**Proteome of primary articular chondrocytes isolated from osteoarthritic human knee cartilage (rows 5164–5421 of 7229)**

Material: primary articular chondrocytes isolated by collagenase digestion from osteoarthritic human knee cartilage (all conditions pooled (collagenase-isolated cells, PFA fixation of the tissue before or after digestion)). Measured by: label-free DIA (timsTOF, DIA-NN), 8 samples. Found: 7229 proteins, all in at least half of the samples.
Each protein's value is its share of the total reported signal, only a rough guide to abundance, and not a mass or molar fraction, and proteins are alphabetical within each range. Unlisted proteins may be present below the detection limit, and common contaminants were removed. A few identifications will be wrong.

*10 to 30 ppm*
ACKR3 Atypical chemokine receptor 3 [P25106]
ADAM15 Disintegrin and metalloproteinase domain-containing protein 15 [Q13444]
AFG2B ATPase family gene 2 protein homolog B [Q9BVQ7]
AKAP8 A-kinase anchor protein 8 [O43823]
AMFR E3 ubiquitin-protein ligase AMFR [Q9UKV5]
ANAPC4 Anaphase-promoting complex subunit 4 [Q9UJX5]
ANAPC5 Anaphase-promoting complex subunit 5 [Q9UJX4]
ANTXR1 Anthrax toxin receptor 1 [Q9H6X2]
APOBEC3C DNA dC->dU-editing enzyme APOBEC-3C [Q9NRW3]
APTX Aprataxin [Q7Z2E3]
ARHGEF10 Rho guanine nucleotide exchange factor 10 [O15013]
ARHGEF11 Rho guanine nucleotide exchange factor 11 [O15085]
ARMC6 Armadillo repeat-containing protein 6 [Q6NXE6]
ATP9B Probable phospholipid-transporting ATPase IIB [O43861]
AUH Methylglutaconyl-CoA hydratase, mitochondrial [Q13825]
B9D1 B9 domain-containing protein 1 [Q9UPM9]
BOLA1 BolA-like protein 1 [Q9Y3E2]
BRAF Serine/threonine-protein kinase B-raf [P15056]
BRI3BP BRI3-binding protein [Q8WY22]
BSCL2 Seipin [Q96G97]
C1GALT1C1 C1GALT1-specific chaperone 1 [Q96EU7]
C6orf89 Bombesin receptor-activated protein C6orf89 [Q6UWU4]
C9orf78 Splicing factor C9orf78 [Q9NZ63]
CA9 Carbonic anhydrase 9 [Q16790]
CASP8 Caspase-8 [Q14790]
CCN6 Cellular communication network factor 6 [O95389]
CDC123 Translation initiation factor eIF2 assembly protein [O75794]
CDC42EP3 Cdc42 effector protein 3 [Q9UKI2]
CEP41 Centrosomal protein of 41 kDa [Q9BYV8]
CINP Cyclin-dependent kinase 2-interacting protein [Q9BW66]
CLP1 Polyribonucleotide 5'-hydroxyl-kinase Clp1 [Q92989]
CMPK2 UMP-CMP kinase 2, mitochondrial [Q5EBM0]
CPAMD8 C3 and PZP-like alpha-2-macroglobulin domain-containing protein 8 [Q8IZJ3]
CPEB4 Cytoplasmic polyadenylation element-binding protein 4 [Q17RY0]
CPTP Ceramide-1-phosphate transfer protein [Q5TA50]
CRBN Protein cereblon [Q96SW2]
CTSF Cathepsin F [Q9UBX1]
CTTNBP2NL CTTNBP2 N-terminal-like protein [Q9P2B4]
CTU2 Cytoplasmic tRNA 2-thiolation protein 2 [Q2VPK5]
DAAM2 Disheveled-associated activator of morphogenesis 2 [Q86T65]
DDX41 Probable ATP-dependent RNA helicase DDX41 [Q9UJV9]
DENND4A C-myc promoter-binding protein [Q7Z401]
DIMT1 Dimethyladenosine transferase [Q9UNQ2]
DMBT1 Scavenger receptor cysteine-rich domain-containing protein DMBT1 [Q9UGM3]
DNAAF10 Dynein axonemal assembly factor 10 [Q96MX6]
DNAJC21 DnaJ homolog subfamily C member 21 [Q5F1R6]
EBAG9 Receptor-binding cancer antigen expressed on SiSo cells [O00559]
ELOA Elongin-A [Q14241]
EP400 E1A-binding protein p400 [Q96L91]
ERBB2 Receptor tyrosine-protein kinase erbB-2 [P04626]
ERCC4 DNA repair endonuclease XPF [Q92889]
FADS2 Acyl-CoA 6-desaturase [O95864]
FAM234B Protein FAM234B [A2RU67]
FBXO6 F-box only protein 6 [Q9NRD1]
FCHSD2 F-BAR and double SH3 domains protein 2 [O94868]
FHL3 Four and a half LIM domains protein 3 [Q13643]
FNBP4 Formin-binding protein 4 [Q8N3X1]
GABARAPL1 Gamma-aminobutyric acid receptor-associated protein-like 1 [Q9H0R8]
GAREM1 GRB2-associated and regulator of MAPK protein 1 [Q9H706]
GLCCI1 Glucocorticoid-induced transcript 1 protein [Q86VQ1]
GNAI1 Guanine nucleotide-binding protein G(i) subunit alpha-1 [P63096]
GPD1L Glycerol-3-phosphate dehydrogenase 1-like protein [Q8N335]
GPM6A Neuronal membrane glycoprotein M6-a [P51674]
GTF3C3 General transcription factor 3C polypeptide 3 [Q9Y5Q9]
HEATR5B HEAT repeat-containing protein 5B [Q9P2D3]
HIRIP3 HIRA-interacting protein 3 [Q9BW71]
HMBOX1 Homeobox-containing protein 1 [Q6NT76]
HOOK2 Protein Hook homolog 2 [Q96ED9]
HSD17B7 3-keto-steroid reductase/17-beta-hydroxysteroid dehydrogenase 7 [P56937]
IFIT3 Interferon-induced protein with tetratricopeptide repeats 3 [O14879]
IFT74 Intraflagellar transport protein 74 homolog [Q96LB3]
INTS10 Integrator complex subunit 10 [Q9NVR2]
INTS6 Integrator complex subunit 6 [Q9UL03]
KCNAB2 Voltage-gated potassium channel subunit beta-2 [Q13303]
KDELR2 ER lumen protein-retaining receptor 2 [P33947]
LARP4B La-related protein 4B [Q92615]
LIMS3/LIMS4 LIM and senescent cell antigen-like-containing domain protein 3 [P0CW19]
LTBP1 Latent-transforming growth factor beta-binding protein 1 [Q14766]
LYRM7 Complex III assembly factor LYRM7 [Q5U5X0]
MAK16 Protein MAK16 homolog [Q9BXY0]
MDC1 Mediator of DNA damage checkpoint protein 1 [Q14676]
MED19 Mediator of RNA polymerase II transcription subunit 19 [A0JLT2]
MEN1 Menin [O00255]
METTL13 eEF1A lysine and N-terminal methyltransferase [Q8N6R0]
MGLL Monoglyceride lipase [Q99685]
MGST1 Microsomal glutathione S-transferase 1 [P10620]
MNDA Myeloid cell nuclear differentiation antigen [P41218]
MORF4L1 Mortality factor 4-like protein 1 [Q9UBU8]
MPPE1 Metallophosphoesterase 1 [Q53F39]
MRPL21 Large ribosomal subunit protein bL21m [Q7Z2W9]
MRPL55 Large ribosomal subunit protein mL55 [Q7Z7F7]
MRPS11 Small ribosomal subunit protein uS11m [P82912]
MRPS28 Small ribosomal subunit protein bS1m [Q9Y2Q9]
MT-ND5 NADH-ubiquinone oxidoreductase chain 5 [P03915]
MTHFSD Methenyltetrahydrofolate synthase domain-containing protein [Q2M296]
NAA16 N-alpha-acetyltransferase 16, NatA auxiliary subunit [Q6N069]
NAALADL2 Inactive N-acetylated-alpha-linked acidic dipeptidase-like protein 2 [Q58DX5]
NHEJ1 Non-homologous end-joining factor 1 [Q9H9Q4]
NR2C2AP Nuclear receptor 2C2-associated protein [Q86WQ0]
NUDT1 Oxidized purine nucleoside triphosphate hydrolase [P36639]
PAK1 Serine/threonine-protein kinase PAK 1 [Q13153]
PCTP Phosphatidylcholine transfer protein [Q9UKL6]
PDGFRB Platelet-derived growth factor receptor beta [P09619]
PHF21A PHD finger protein 21A [Q96BD5]
PHF8 Histone lysine demethylase PHF8 [Q9UPP1]
PIGN GPI ethanolamine phosphate transferase 1 [O95427]
PLAUR Urokinase plasminogen activator surface receptor [Q03405]
PLCB3 1-phosphatidylinositol 4,5-bisphosphate phosphodiesterase beta-3 [Q01970]
PLPP1 Phospholipid phosphatase 1 [O14494]
PLS1 Plastin-1 [Q14651]
PNPLA4 Patatin-like phospholipase domain-containing protein 4 [P41247]
PNPLA8 Calcium-independent phospholipase A2-gamma [Q9NP80]
POLD3 DNA polymerase delta subunit 3 [Q15054]
POLR3F DNA-directed RNA polymerase III subunit RPC6 [Q9H1D9]
POLR3GL DNA-directed RNA polymerase III subunit RPC7-like [Q9BT43]
PPP3CB Serine/threonine-protein phosphatase 2B catalytic subunit beta isoform [P16298]
PPP3R1 Calcineurin subunit B type 1 [P63098]
PRDM2 PR domain zinc finger protein 2 [Q13029]
PROSER2 Proline and serine-rich protein 2 [Q86WR7]
PRPF39 Pre-mRNA-processing factor 39 [Q86UA1]
PRUNE2 Protein prune homolog 2 [Q8WUY3]
PTAR1 Protein prenyltransferase alpha subunit repeat-containing protein 1 [Q7Z6K3]
PTPN2 Tyrosine-protein phosphatase non-receptor type 2 [P17706]
RAB29 Ras-related protein Rab-7L1 [O14966]
RBM34 RNA-binding protein 34 [P42696]
RBM4B RNA-binding protein 4B [Q9BQ04]
RBMS3 RNA-binding motif, single-stranded-interacting protein 3 [Q6XE24]
RETSAT All-trans-retinol 13,14-reductase [Q6NUM9]
RIOX1 Ribosomal oxygenase 1 [Q9H6W3]
RNF149 E3 ubiquitin-protein ligase RNF149 [Q8NC42]
RNF181 E3 ubiquitin-protein ligase RNF181 [Q9P0P0]
ROMO1 Reactive oxygen species modulator 1 [P60602]
RPS6KC1 Ribosomal protein S6 kinase delta-1 [Q96S38]
RRM1 Ribonucleoside-diphosphate reductase large subunit [P23921]
RRP15 RRP15-like protein [Q9Y3B9]
SERPINB8 Serpin B8 [P50452]
SGF29 SAGA-associated factor 29 [Q96ES7]
SGK3 Serine/threonine-protein kinase Sgk3 [Q96BR1]
SGPP1 Sphingosine-1-phosphate phosphatase 1 [Q9BX95]
SH3BP1 SH3 domain-binding protein 1 [Q9Y3L3]
SIK3 Serine/threonine-protein kinase SIK3 [Q9Y2K2]
SLC15A4 Solute carrier family 15 member 4 [Q8N697]
SLC23A2 Solute carrier family 23 member 2 [Q9UGH3]
SLC25A32 Solute carrier family 25 member 32 [Q9H2D1]
SMARCAL1 SWI/SNF-related matrix-associated actin-dependent regulator of chromatin subfamily A-like protein 1 [Q9NZC9]
SNIP1 Smad nuclear-interacting protein 1 [Q8TAD8]
SNX21 Sorting nexin-21 [Q969T3]
SNX30 Sorting nexin-30 [Q5VWJ9]
SPATA13 Spermatogenesis-associated protein 13 [Q96N96]
SPECC1L Cytospin-A [Q69YQ0]
STEEP1 STING ER exit protein [Q9H5V9]
SYNJ1 Synaptojanin-1 [O43426]
TAPBPL Tapasin-related protein [Q9BX59]
TAX1BP1 Tax1-binding protein 1 [Q86VP1]
TBC1D10A TBC1 domain family member 10A [Q9BXI6]
THOC7 THO complex subunit 7 [Q6I9Y2]
TMEM11 Transmembrane protein 11, mitochondrial [P17152]
TMEM131 Transmembrane protein 131 [Q92545]
TMEM219 Insulin-like growth factor-binding protein 3 receptor [Q86XT9]
TNFRSF10D Tumor necrosis factor receptor superfamily member 10D [Q9UBN6]
TRAPPC12 Trafficking protein particle complex subunit 12 [Q8WVT3]
TRIM33 E3 ubiquitin-protein ligase TRIM33 [Q9UPN9]
TSC22D2 TSC22 domain family protein 2 [O75157]
TXNL4A Thioredoxin-like protein 4A [P83876]
TXNRD3 Thioredoxin reductase 3 [Q86VQ6]
UQCC2 Ubiquinol-cytochrome c reductase complex assembly factor 2 [Q9BRT2]
VSTM4 V-set and transmembrane domain-containing protein 4 [Q8IW00]
VWA8 von Willebrand factor A domain-containing protein 8 [A3KMH1]
WDR4 tRNA (guanine-N(7)-)-methyltransferase non-catalytic subunit WDR4 [P57081]
WDR43 WD repeat-containing protein 43 [Q15061]
WDR75 WD repeat-containing protein 75 [Q8IWA0]
YJU2 Splicing factor YJU2 [Q9BW85]
ZBTB21 Zinc finger and BTB domain-containing protein 21 [Q9ULJ3]
ZC3H13 Zinc finger CCCH domain-containing protein 13 [Q5T200]
ZDHHC13 Palmitoyltransferase ZDHHC13 [Q8IUH4]
ZHX3 Zinc fingers and homeoboxes protein 3 [Q9H4I2]
ZNF532 Zinc finger protein 532 [Q9HCE3]
ZNF574 Zinc finger protein 574 [Q6ZN55]
ZNG1A Zinc-regulated GTPase metalloprotein activator 1A [Q9BRT8]

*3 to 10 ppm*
ABCA8 ABC-type organic anion transporter ABCA8 [O94911]
ACP5 Tartrate-resistant acid phosphatase type 5 [P13686]
ADGRE5 Adhesion G protein-coupled receptor E5 [P48960]
ANKIB1 Ankyrin repeat and IBR domain-containing protein 1 [Q9P2G1]
ANKLE2 Ankyrin repeat and LEM domain-containing protein 2 [Q86XL3]
ANXA8L1/ANXA8 Annexin A8-like protein 1 [Q5VT79]
ATF7 Cyclic AMP-dependent transcription factor ATF-7 [P17544]
ATP6V1F V-type proton ATPase subunit F [Q16864]
ATXN7L3B Ataxin-7-like protein 3B [Q96GX2]
B4GALNT3 Beta-1,4-N-acetylgalactosaminyltransferase 3 [Q6L9W6]
BMP1 Bone morphogenetic protein 1 [P13497]
C4B Complement C4-B [P0C0L5]
CASC3 Protein CASC3 [O15234]
CASTOR1 Cytosolic arginine sensor for mTORC1 subunit 1 [Q8WTX7]
CASTOR2 Cytosolic arginine sensor for mTORC1 subunit 2 [A6NHX0]
CCDC80 Coiled-coil domain-containing protein 80 [Q76M96]
CDKN1B Cyclin-dependent kinase inhibitor 1B [P46527]
CLMP CXADR-like membrane protein [Q9H6B4]
CLUH Clustered mitochondria protein homolog [O75153]
DMAC2L ATP synthase subunit s, mitochondrial [Q99766]
DNAJB9 DnaJ homolog subfamily B member 9 [Q9UBS3]
DTD2 D-aminoacyl-tRNA deacylase 2 [Q96FN9]
ECSIT Evolutionarily conserved signaling intermediate in Toll pathway, mitochondrial [Q9BQ95]
ELP4 Elongator complex protein 4 [Q96EB1]
EMSY BRCA2-interacting transcriptional repressor EMSY [Q7Z589]
FAR1 Fatty acyl-CoA reductase 1 [Q8WVX9]
FBXL20 F-box/LRR-repeat protein 20 [Q96IG2]
FIG4 Polyphosphoinositide phosphatase [Q92562]
FMO4 Dimethylaniline monooxygenase [N-oxide-forming] 4 [P31512]
GID8 Glucose-induced degradation protein 8 homolog [Q9NWU2]
GLMN Glomulin [Q92990]
ISCA1 Iron-sulfur cluster assembly 1 homolog, mitochondrial [Q9BUE6]
JCAD Junctional cadherin 5-associated protein [Q9P266]
KAT7 Histone acetyltransferase KAT7 [O95251]
KCTD5 BTB/POZ domain-containing protein KCTD5 [Q9NXV2]
KDELR1 ER lumen protein-retaining receptor 1 [P24390]
LIG4 DNA ligase 4 [P49917]
LONP2 Lon protease homolog 2, peroxisomal [Q86WA8]
MAEA E3 ubiquitin-protein transferase MAEA [Q7L5Y9]
MAIP1 m-AAA protease-interacting protein 1, mitochondrial [Q8WWC4]
MEF2A Myocyte-specific enhancer factor 2A [Q02078]
MPDZ Multiple PDZ domain protein [O75970]
MRPL13 Large ribosomal subunit protein uL13m [Q9BYD1]
MRPL27 Large ribosomal subunit protein bL27m [Q9P0M9]
MRTFB Myocardin-related transcription factor B [Q9ULH7]
MSANTD2 Myb/SANT-like DNA-binding domain-containing protein 2 [Q6P1R3]
MTA3 Metastasis-associated protein MTA3 [Q9BTC8]
NANP N-acylneuraminate-9-phosphatase [Q8TBE9]
OSMR Oncostatin-M-specific receptor subunit beta [Q99650]
PDZD8 PDZ domain-containing protein 8 [Q8NEN9]
POLD2 DNA polymerase delta subunit 2 [P49005]
PPP6R1 Serine/threonine-protein phosphatase 6 regulatory subunit 1 [Q9UPN7]
R3HCC1 R3H and coiled-coil domain-containing protein 1 [Q9Y3T6]
RABEPK Rab9 effector protein with kelch motifs [Q7Z6M1]
RGL2 Ral guanine nucleotide dissociation stimulator-like 2 [O15211]
RIN3 Ras and Rab interactor 3 [Q8TB24]
RNF113A E3 ubiquitin-protein ligase RNF113A [O15541]
SIN3B Paired amphipathic helix protein Sin3b [O75182]
SIRT2 NAD-dependent protein deacetylase sirtuin-2 [Q8IXJ6]
SLC35A1 CMP-sialic acid transporter [P78382]
SMC6 Structural maintenance of chromosomes protein 6 [Q96SB8]
SPIRE1 Protein spire homolog 1 [Q08AE8]
TBPL1 TATA box-binding protein-like 1 [P62380]
TCF7L2 Transcription factor 7-like 2 [Q9NQB0]
TCTN1 Tectonic-1 [Q2MV58]
TDRP Testis development-related protein [Q86YL5]
THAP11 THAP domain-containing protein 11 [Q96EK4]
THEM4 Acyl-coenzyme A thioesterase THEM4 [Q5T1C6]
THG1L Probable tRNA(His) guanylyltransferase [Q9NWX6]
TMEM70 Transmembrane protein 70, mitochondrial [Q9BUB7]
TOMM7 Mitochondrial import receptor subunit TOM7 homolog [Q9P0U1]
TWSG1 Twisted gastrulation protein homolog 1 [Q9GZX9]
UBR7 Putative E3 ubiquitin-protein ligase UBR7 [Q8N806]
USP40 Ubiquitin carboxyl-terminal hydrolase 40 [Q9NVE5]
WDR45B WD repeat domain phosphoinositide-interacting protein 3 [Q5MNZ6]
WDR6 tRNA (34-2'-O)-methyltransferase regulator WDR6 [Q9NNW5]
ZDHHC5 Palmitoyltransferase ZDHHC5 [Q9C0B5]
ZNRF2 E3 ubiquitin-protein ligase ZNRF2 [Q8NHG8]
ZZEF1 Zinc finger ZZ-type and EF-hand domain-containing protein 1 [O43149]